# TGGT1_310790 (Transmembrane protein) in Toxoplasma gondii

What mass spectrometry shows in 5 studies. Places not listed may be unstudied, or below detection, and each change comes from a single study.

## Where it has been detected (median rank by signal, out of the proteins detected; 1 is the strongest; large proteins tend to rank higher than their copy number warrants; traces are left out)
cultured cells [rank 170 of 2600 (1 study)]
tachyzoites [rank 350 of 4400 (3 studies, 180 to 620)]

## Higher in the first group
Toxoplasma gondii infection vs uninfected [cultured human cells]: quantified only in infected (n=6)